**Protein abundance in human THP-1 monocytic leukemia cells, control and THRAP3 knockout combined (rows 1–538 of 4847)**

THP-1 is a human cell line derived from acute monocytic leukemia and is widely used as a model of monocytes and macrophages. Cells were edited by CRISPR with either a non-targeting guide or a guide against THRAP3 (also known as TRAP150), a nuclear protein involved in pre-mRNA splicing and mRNA processing that also associates with the Mediator transcriptional coactivator complex. Whole-cell lysates from both groups were digested, labelled with isobaric tags and analysed together, and this page pools all of them.

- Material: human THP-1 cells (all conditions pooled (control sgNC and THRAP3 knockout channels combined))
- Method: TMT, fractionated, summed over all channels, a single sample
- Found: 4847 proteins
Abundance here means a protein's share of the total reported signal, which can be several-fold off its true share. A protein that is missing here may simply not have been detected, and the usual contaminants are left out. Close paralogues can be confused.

| rank | id | amount (%) |
| --- | --- | --- |
| 1 | H2BC21 | 3.1 |
| 2 | ACTG1 | 2.7 |
| 3 | HNRNPA2B1 | 1.6 |
| 4 | CAP1 | 1.5 |
| 5 | H1-5 | 1.1 |
| 6 | LMNA | 1.1 |
| 7 | HEL-S-89n | 1.1 |
| 8 | HNRNPU | 1 |
| 9 | HEL-S-125m | 0.93 |
| 10 | P4HB | 0.93 |
| 11 | NPM1 | 0.85 |
| 12 | HSP90AB1 | 0.84 |
| 13 | NCL | 0.84 |
| 14 | HSPD1 | 0.82 |
| 15 | H1-2 | 0.82 |
| 16 | B7Z4V2 | 0.8 |
| 17 | PRKDC | 0.7 |
| 18 | LMNB1 | 0.69 |
| 19 | HNRNPK | 0.62 |
| 20 | HNRNPM | 0.62 |
| 21 | HIST1H4J | 0.55 |
| 22 | ATP5F1A | 0.51 |
| 23 | PARP1 | 0.49 |
| 24 | H2AX | 0.47 |
| 25 | AHNAK | 0.46 |
| 26 | TUBA1A | 0.46 |
| 27 | H3-7 | 0.43 |
| 28 | B3KQT9 | 0.43 |
| 29 | SLC25A5 | 0.39 |
| 30 | MYH9 | 0.38 |
| 31 | HNRPA1 | 0.36 |
| 32 | CANX | 0.36 |
| 33 | RPS27A | 0.34 |
| 34 | DHX9 | 0.34 |
| 35 | A0A384N5Z8 | 0.34 |
| 36 | B7Z992 | 0.32 |
| 37 | TUBB2C | 0.32 |
| 38 | HNRNPH1 | 0.32 |
| 39 | HEL-S-87p | 0.31 |
| 40 | RFC1 | 0.3 |
| 41 | A0A384MR27 | 0.29 |
| 42 | DDX21 | 0.28 |
| 43 | NONO | 0.27 |
| 44 | HNRPD | 0.27 |
| 45 | B2R8R5 | 0.27 |
| 46 | LRPPRC | 0.26 |
| 47 | MCM7 | 0.26 |
| 48 | RBMX | 0.26 |
| 49 | VDAC1 | 0.26 |
| 50 | GAPDH | 0.26 |
| 51 | PDIA6 | 0.24 |
| 52 | HNRNPA3 | 0.24 |
| 53 | PKM | 0.24 |
| 54 | HEL-S-17 | 0.24 |
| 55 | HMGN2 | 0.24 |
| 56 | KHSRP | 0.23 |
| 57 | MATR3 | 0.23 |
| 58 | SUPT16H | 0.23 |
| 59 | ZMPSTE24 | 0.23 |
| 60 | B4DNE0 | 0.23 |
| 61 | CAT | 0.23 |
| 62 | PPIA | 0.22 |
| 63 | H2BC13 | 0.22 |
| 64 | MSN | 0.22 |
| 65 | PLEC | 0.22 |
| 66 | XRCC6 | 0.22 |
| 67 | A0A384P5T6 | 0.22 |
| 68 | FASN | 0.22 |
| 69 | PTMAP7 | 0.22 |
| 70 | HNRNPR | 0.21 |
| 71 | B2R959 | 0.21 |
| 72 | ILF3 | 0.21 |
| 73 | DDX5 | 0.21 |
| 74 | ATP1A1 | 0.21 |
| 75 | HEL-S-39 | 0.21 |
| 76 | H1-0 | 0.21 |
| 77 | B2R8Z8 | 0.21 |
| 78 | ERP70 | 0.21 |
| 79 | TOP2B | 0.21 |
| 80 | HMGB2 | 0.2 |
| 81 | MCM6 | 0.2 |
| 82 | ACTN4 | 0.19 |
| 83 | HADHA | 0.19 |
| 84 | EEF2 | 0.19 |
| 85 | PFN1 | 0.19 |
| 86 | VIM | 0.19 |
| 87 | PRPF8 | 0.19 |
| 88 | B4DJ30 | 0.19 |
| 89 | CES1 | 0.19 |
| 90 | KBTBD3 | 0.19 |
| 91 | A8K7T4 | 0.19 |
| 92 | CA2 | 0.18 |
| 93 | A8K588 | 0.18 |
| 94 | EL52 | 0.18 |
| 95 | XRCC5 | 0.18 |
| 96 | B2RE88 | 0.18 |
| 97 | HEL-S-15 | 0.18 |
| 98 | SRSF1 | 0.18 |
| 99 | MDH2 | 0.18 |
| 100 | HMGA1 | 0.17 |
| 101 | H3-3A | 0.17 |
| 102 | VDAC3 | 0.17 |
| 103 | A0A384N6A4 | 0.17 |
| 104 | SFRS3 | 0.17 |
| 105 | NNT | 0.17 |
| 106 | B4DJQ5 | 0.17 |
| 107 | TOP1 | 0.17 |
| 108 | H2AC25 | 0.16 |
| 109 | NCOA5 | 0.16 |
| 110 | LDHB | 0.16 |
| 111 | RBBP4 | 0.16 |
| 112 | VDAC2 | 0.16 |
| 113 | RPS19 | 0.16 |
| 114 | MACROH2A1 | 0.15 |
| 115 | TPR | 0.15 |
| 116 | RPS3A | 0.15 |
| 117 | HEL-S-68p | 0.15 |
| 118 | B4E0R1 | 0.15 |
| 119 | IMMT | 0.15 |
| 120 | CCT8 | 0.15 |
| 121 | DYNC1H1 | 0.15 |
| 122 | ATP2A2 | 0.15 |
| 123 | LCP1 | 0.15 |
| 124 | CORO1A | 0.14 |
| 125 | HP1BP3 | 0.14 |
| 126 | SNRNP200 | 0.14 |
| 127 | SF3B2 | 0.14 |
| 128 | Q53GL5 | 0.14 |
| 129 | B2RDW0 | 0.14 |
| 130 | H1-3 | 0.14 |
| 131 | MKI67 | 0.14 |
| 132 | NUMA1 | 0.13 |
| 133 | ERLIN2 | 0.13 |
| 134 | SMC3 | 0.13 |
| 135 | ACTN1 | 0.13 |
| 136 | HNRNPDL | 0.13 |
| 137 | SF3B3 | 0.13 |
| 138 | SMC1L1 | 0.13 |
| 139 | SF3B1 | 0.13 |
| 140 | A8K3K1 | 0.13 |
| 141 | RAB1A | 0.13 |
| 142 | MCM3 | 0.13 |
| 143 | SMARCA5 | 0.13 |
| 144 | IQGAP1 | 0.13 |
| 145 | HSPB1 | 0.13 |
| 146 | ANXA2 | 0.12 |
| 147 | PSIP1 | 0.12 |
| 148 | ACLY | 0.12 |
| 149 | BCLAF1 | 0.12 |
| 150 | HIST1H1E | 0.12 |
| 151 | HMGB1 | 0.12 |
| 152 | YWHAZ | 0.12 |
| 153 | RACK1 | 0.12 |
| 154 | HMGN1 | 0.12 |
| 155 | TOP2A | 0.12 |
| 156 | RPL3 | 0.12 |
| 157 | NOLC1 | 0.11 |
| 158 | NUP210 | 0.11 |
| 159 | RPN2 | 0.11 |
| 160 | HEL2 | 0.11 |
| 161 | GLUD1 | 0.11 |
| 162 | TMPO | 0.11 |
| 163 | EIF4A3 | 0.11 |
| 164 | RPS7 | 0.11 |
| 165 | A8KAP3 | 0.11 |
| 166 | ELAVL1 | 0.11 |
| 167 | RPL4 | 0.11 |
| 168 | A0A140VJG8 | 0.11 |
| 169 | TUFM | 0.11 |
| 170 | SSRP1 | 0.11 |
| 171 | FH | 0.11 |
| 172 | ILF2 | 0.11 |
| 173 | RAB7A | 0.11 |
| 174 | DDX39B | 0.11 |
| 175 | PRDX1 | 0.11 |
| 176 | HADHB | 0.1 |
| 177 | CLTC | 0.1 |
| 178 | RPL5 | 0.1 |
| 179 | UBA1 | 0.1 |
| 180 | B4E299 | 0.1 |
| 181 | PRPF19 | 0.1 |
| 182 | PGM2 | 0.1 |
| 183 | ACIN1 | 0.1 |
| 184 | RPL6 | 0.098 |
| 185 | ECH1 | 0.098 |
| 186 | A8K690 | 0.094 |
| 187 | DDX17 | 0.094 |
| 188 | PRDX3 | 0.092 |
| 189 | B4DH52 | 0.091 |
| 190 | SHMT2 | 0.091 |
| 191 | UQCRC2 | 0.091 |
| 192 | NAT10 | 0.09 |
| 193 | PHB2 | 0.09 |
| 194 | B2M | 0.09 |
| 195 | EPRS1 | 0.09 |
| 196 | B3KMV5 | 0.09 |
| 197 | DHX15 | 0.09 |
| 198 | PTPRC | 0.089 |
| 199 | PPT1 | 0.088 |
| 200 | A0A384NYT8 | 0.088 |
| 201 | VCP | 0.088 |
| 202 | MTA2 | 0.087 |
| 203 | STT3A | 0.087 |
| 204 | HSPA1B | 0.087 |
| 205 | RPS3 | 0.087 |
| 206 | PDS5A | 0.087 |
| 207 | SAFB | 0.087 |
| 208 | A0A140VK53 | 0.085 |
| 209 | Q5U0C3 | 0.084 |
| 210 | RNF40 | 0.084 |
| 211 | B4DN72 | 0.083 |
| 212 | MCM5 | 0.082 |
| 213 | HSD17B4 | 0.082 |
| 214 | RAN | 0.082 |
| 215 | TMSB4X | 0.082 |
| 216 | LONP1 | 0.082 |
| 217 | MCM2 | 0.082 |
| 218 | SRSF7 | 0.081 |
| 219 | TCOF1 | 0.081 |
| 220 | TLN1 | 0.081 |
| 221 | RBM14 | 0.081 |
| 222 | DDB1 | 0.081 |
| 223 | SAFB2 | 0.08 |
| 224 | NOP56 | 0.079 |
| 225 | PIK3R1 | 0.079 |
| 226 | SON | 0.079 |
| 227 | UGGT1 | 0.079 |
| 228 | KPNB1 | 0.078 |
| 229 | B4E0X8 | 0.078 |
| 230 | HNRNPUL2 | 0.078 |
| 231 | SF3A1 | 0.078 |
| 232 | PABPC4 | 0.078 |
| 233 | GOLGB1 | 0.078 |
| 234 | EIF2S2 | 0.077 |
| 235 | RPS4X | 0.077 |
| 236 | ERP29 | 0.077 |
| 237 | LDHA | 0.076 |
| 238 | B4DFL1 | 0.076 |
| 239 | CBX5 | 0.075 |
| 240 | PHIP | 0.075 |
| 241 | CPT1A | 0.075 |
| 242 | DDOST | 0.075 |
| 243 | PRPF40A | 0.075 |
| 244 | B2R761 | 0.075 |
| 245 | SNRP70 | 0.075 |
| 246 | CCT7 | 0.074 |
| 247 | SMARCC2 | 0.074 |
| 248 | SAMHD1 | 0.074 |
| 249 | CBX3 | 0.073 |
| 250 | TECR | 0.073 |
| 251 | FLNB | 0.073 |
| 252 | SLTM | 0.073 |
| 253 | ACADVL | 0.072 |
| 254 | MTHFD1 | 0.071 |
| 255 | CD63 | 0.071 |
| 256 | hCG_2001986 | 0.07 |
| 257 | HNRNPF | 0.07 |
| 258 | PHGDH | 0.07 |
| 259 | ITGAL | 0.07 |
| 260 | SERPINH1 | 0.07 |
| 261 | LBR | 0.069 |
| 262 | B3KY12 | 0.069 |
| 263 | SRRT | 0.069 |
| 264 | Q59G24 | 0.069 |
| 265 | HSP90Bf | 0.069 |
| 266 | ANXA5 | 0.069 |
| 267 | TOR1AIP1 | 0.069 |
| 268 | CAPG | 0.069 |
| 269 | TKT | 0.068 |
| 270 | SRSF9 | 0.068 |
| 271 | HCFC1 | 0.067 |
| 272 | CTPS1 | 0.067 |
| 273 | CCAR2 | 0.067 |
| 274 | RSL1D1 | 0.067 |
| 275 | PCBP1 | 0.067 |
| 276 | FUS | 0.066 |
| 277 | RPLP0 | 0.066 |
| 278 | SLC3A2 | 0.066 |
| 279 | PNN | 0.066 |
| 280 | Q8N1H4 | 0.065 |
| 281 | RPS9 | 0.065 |
| 282 | DEK | 0.065 |
| 283 | ACADM | 0.065 |
| 284 | UQCRC1 | 0.065 |
| 285 | YWHAB | 0.065 |
| 286 | HNRNPAB | 0.064 |
| 287 | RANBP2 | 0.064 |
| 288 | FBL | 0.064 |
| 289 | MTDH | 0.064 |
| 290 | SRRM1 | 0.064 |
| 291 | ITPR1 | 0.064 |
| 292 | PA2G4 | 0.064 |
| 293 | ETFA | 0.064 |
| 294 | ZNF638 | 0.064 |
| 295 | NASP | 0.063 |
| 296 | MX1 | 0.063 |
| 297 | Q8TAS0 | 0.063 |
| 298 | GNAI2 | 0.062 |
| 299 | SEC63 | 0.062 |
| 300 | PDS5B | 0.062 |
| 301 | YBX1 | 0.062 |
| 302 | SSB | 0.062 |
| 303 | DDX3Y | 0.062 |
| 304 | HSPA8 | 0.061 |
| 305 | ACAT1 | 0.061 |
| 306 | IARS2 | 0.061 |
| 307 | ESYT2 | 0.061 |
| 308 | B2RDE1 | 0.061 |
| 309 | Q59H77 | 0.06 |
| 310 | TMED10 | 0.06 |
| 311 | PUF60 | 0.06 |
| 312 | ALYREF | 0.059 |
| 313 | LAMP2 | 0.059 |
| 314 | B4DH02 | 0.058 |
| 315 | PSMD3 | 0.058 |
| 316 | GSTP1 | 0.058 |
| 317 | CCT4 | 0.058 |
| 318 | CXXC1 | 0.058 |
| 319 | SP100 | 0.058 |
| 320 | AARS1 | 0.058 |
| 321 | A0A140VK65 | 0.058 |
| 322 | RUVBL1 | 0.058 |
| 323 | VRK1 | 0.058 |
| 324 | EEF1G | 0.057 |
| 325 | ATP13A1 | 0.057 |
| 326 | ACTR2 | 0.057 |
| 327 | Q9UMZ1 | 0.057 |
| 328 | TAF15 | 0.057 |
| 329 | PSPC1 | 0.057 |
| 330 | A0A140VJT8 | 0.057 |
| 331 | U2AF2 | 0.057 |
| 332 | COX4I1 | 0.056 |
| 333 | WDR1 | 0.056 |
| 334 | B4DP27 | 0.056 |
| 335 | SACM1L | 0.056 |
| 336 | RAB14 | 0.056 |
| 337 | RAB11B | 0.056 |
| 338 | TAGLN2 | 0.056 |
| 339 | ARHGEF2 | 0.056 |
| 340 | EPB41L2 | 0.056 |
| 341 | TRAP1 | 0.055 |
| 342 | PRMT6 | 0.055 |
| 343 | THRAP3 | 0.055 |
| 344 | SERBP1 | 0.055 |
| 345 | DOCK2 | 0.055 |
| 346 | RAB2 | 0.055 |
| 347 | B3KUJ5 | 0.055 |
| 348 | EIF5A | 0.054 |
| 349 | SMARCA2 | 0.054 |
| 350 | CS | 0.054 |
| 351 | VARS | 0.053 |
| 352 | BAZ1B | 0.053 |
| 353 | UQCRFS1 | 0.053 |
| 354 | PECAM1 | 0.053 |
| 355 | B2R6K4 | 0.052 |
| 356 | DNMT1 | 0.052 |
| 357 | SMCHD1 | 0.052 |
| 358 | RUVBL2 | 0.052 |
| 359 | RPS8 | 0.052 |
| 360 | TXN | 0.052 |
| 361 | CNP | 0.052 |
| 362 | NDUFS1 | 0.051 |
| 363 | NUCB2 | 0.051 |
| 364 | SNRPD3 | 0.051 |
| 365 | PML | 0.05 |
| 366 | ARHGDIB | 0.05 |
| 367 | SRPR | 0.05 |
| 368 | A8K7F6 | 0.05 |
| 369 | ARPC2 | 0.05 |
| 370 | PDHA1 | 0.05 |
| 371 | STAT1 | 0.05 |
| 372 | NUP93 | 0.049 |
| 373 | SET | 0.049 |
| 374 | DDX18 | 0.049 |
| 375 | RPS23 | 0.049 |
| 376 | RNPS1 | 0.049 |
| 377 | TCP1 | 0.049 |
| 378 | SLC25A1 | 0.049 |
| 379 | MNDA | 0.049 |
| 380 | BAZ1A | 0.049 |
| 381 | COLGALT1 | 0.049 |
| 382 | B4DRA0 | 0.048 |
| 383 | SFXN3 | 0.048 |
| 384 | APEX1 | 0.048 |
| 385 | RPL28 | 0.048 |
| 386 | PDCD6IP | 0.048 |
| 387 | LAP3 | 0.048 |
| 388 | RBM25 | 0.048 |
| 389 | NUCKS1 | 0.048 |
| 390 | MDH1 | 0.048 |
| 391 | COPA | 0.048 |
| 392 | SRSF5 | 0.047 |
| 393 | RBM3 | 0.047 |
| 394 | RPL18 | 0.047 |
| 395 | HEATR1 | 0.047 |
| 396 | B2RDX5 | 0.047 |
| 397 | SMARCC1 | 0.047 |
| 398 | RPL7 | 0.047 |
| 399 | SLC25A24 | 0.047 |
| 400 | hCG_31253 | 0.047 |
| 401 | ANXA11 | 0.047 |
| 402 | RPSA | 0.046 |
| 403 | TALDO1 | 0.046 |
| 404 | RPS2 | 0.046 |
| 405 | A0A384NKW7 | 0.046 |
| 406 | HSD17B12 | 0.046 |
| 407 | HEL-S-100n | 0.046 |
| 408 | U2AF1 | 0.046 |
| 409 | MYL6 | 0.046 |
| 410 | DHX30 | 0.045 |
| 411 | LRRC59 | 0.045 |
| 412 | MTREX | 0.045 |
| 413 | GPD2 | 0.045 |
| 414 | HNRNPH2 | 0.045 |
| 415 | RRP1 | 0.045 |
| 416 | PGD | 0.045 |
| 417 | RPL7A | 0.045 |
| 418 | OAS2 | 0.045 |
| 419 | SEC61A1 | 0.045 |
| 420 | PSMD2 | 0.045 |
| 421 | RPLP2 | 0.045 |
| 422 | B3KY60 | 0.045 |
| 423 | Q7Z4W8 | 0.045 |
| 424 | BASP1 | 0.044 |
| 425 | EIF2S3 | 0.044 |
| 426 | Q59E93 | 0.044 |
| 427 | RAB27A | 0.044 |
| 428 | AFG3L2 | 0.044 |
| 429 | RAD50 | 0.044 |
| 430 | MACF1 | 0.044 |
| 431 | CYB5R3 | 0.044 |
| 432 | FLJ10154 | 0.044 |
| 433 | DDX1 | 0.044 |
| 434 | GPI | 0.044 |
| 435 | ACSL4 | 0.043 |
| 436 | CHCHD3 | 0.043 |
| 437 | BUB3 | 0.043 |
| 438 | CSDE1 | 0.043 |
| 439 | RBM15 | 0.042 |
| 440 | PCNA | 0.042 |
| 441 | B4DZC3 | 0.042 |
| 442 | ALDH1L2 | 0.042 |
| 443 | EZR | 0.042 |
| 444 | ARPC1B | 0.042 |
| 445 | YARS | 0.042 |
| 446 | RPS16 | 0.042 |
| 447 | PRPF6 | 0.042 |
| 448 | SAP18 | 0.042 |
| 449 | H2AZ2 | 0.041 |
| 450 | CALU | 0.041 |
| 451 | GLO1 | 0.041 |
| 452 | KDM4A | 0.041 |
| 453 | B4DQ92 | 0.041 |
| 454 | A0A384P5U2 | 0.041 |
| 455 | TBL3 | 0.04 |
| 456 | SMC4 | 0.04 |
| 457 | TFRC | 0.04 |
| 458 | ACTL6A | 0.04 |
| 459 | RPS6 | 0.04 |
| 460 | RPL35A | 0.04 |
| 461 | P3H1 | 0.04 |
| 462 | GAA | 0.04 |
| 463 | B3KT93 | 0.039 |
| 464 | DARS1 | 0.039 |
| 465 | PNPT1 | 0.039 |
| 466 | CPSF7 | 0.039 |
| 467 | OGDH | 0.039 |
| 468 | HSPH1 | 0.039 |
| 469 | RPL23 | 0.039 |
| 470 | UBR5 | 0.039 |
| 471 | SDHA | 0.039 |
| 472 | MYO1G | 0.039 |
| 473 | IFI16 | 0.039 |
| 474 | STK10 | 0.039 |
| 475 | B2R9K8 | 0.039 |
| 476 | AGPS | 0.039 |
| 477 | CCAR1 | 0.039 |
| 478 | EWSR1 | 0.039 |
| 479 | FUNDC2 | 0.039 |
| 480 | TMX1 | 0.038 |
| 481 | A8K6A2 | 0.038 |
| 482 | MDN1 | 0.038 |
| 483 | TNRC5 | 0.038 |
| 484 | HEXB | 0.038 |
| 485 | Q59FD4 | 0.038 |
| 486 | ITGB1 | 0.038 |
| 487 | CDC73 | 0.038 |
| 488 | SYK | 0.038 |
| 489 | SUCLG2 | 0.038 |
| 490 | CDK1 | 0.038 |
| 491 | THOC2 | 0.037 |
| 492 | POLR2A | 0.037 |
| 493 | RPS11 | 0.037 |
| 494 | SCAF11 | 0.037 |
| 495 | AHCY | 0.037 |
| 496 | NRF | 0.037 |
| 497 | RRBP1 | 0.037 |
| 498 | ATP1B3 | 0.037 |
| 499 | Q59ED7 | 0.037 |
| 500 | RAB5C | 0.037 |
| 501 | MICAL1 | 0.037 |
| 502 | ETFB | 0.036 |
| 503 | PPIF | 0.036 |
| 504 | AHCTF1 | 0.036 |
| 505 | DKC1 | 0.036 |
| 506 | DLST | 0.036 |
| 507 | ARPC5 | 0.036 |
| 508 | HNRNPA0 | 0.036 |
| 509 | NOP58 | 0.036 |
| 510 | ARF3 | 0.036 |
| 511 | TCIRG1 | 0.036 |
| 512 | COX5A | 0.036 |
| 513 | RPL8 | 0.036 |
| 514 | IGF2R | 0.036 |
| 515 | ADNP | 0.035 |
| 516 | SEC61B | 0.035 |
| 517 | LUC7L2 | 0.035 |
| 518 | ACAD9 | 0.035 |
| 519 | NIPBL | 0.035 |
| 520 | SPN | 0.035 |
| 521 | ELF1 | 0.035 |
| 522 | ALDH18A1 | 0.035 |
| 523 | RPL24 | 0.035 |
| 524 | A8KA74 | 0.035 |
| 525 | MYBBP1A | 0.035 |
| 526 | HEL-S-49 | 0.035 |
| 527 | PTPRF | 0.035 |
| 528 | B2R8A2 | 0.035 |
| 529 | USP7 | 0.035 |
| 530 | S100A4 | 0.035 |
| 531 | CLEC11A | 0.035 |
| 532 | PYGL | 0.035 |
| 533 | CTSZ | 0.034 |
| 534 | DPP7 | 0.034 |
| 535 | PGAM1 | 0.034 |
| 536 | HEL-S-47e | 0.034 |
| 537 | NUP205 | 0.034 |
| 538 | CRAT | 0.034 |

The most abundant proteins are dominated by nuclear components: core and linker histones, several heterogeneous nuclear ribonucleoproteins, nucleolar proteins such as nucleophosmin and nucleolin, and the nuclear lamins. Endoplasmic reticulum chaperones (78 kDa glucose-regulated protein, protein disulfide-isomerase, calnexin) and mitochondrial proteins such as HSPD1 and ATP synthase subunit alpha also rank highly. Because control and THRAP3-knockout cells are combined, this reflects the general THP-1 proteome and not either condition alone.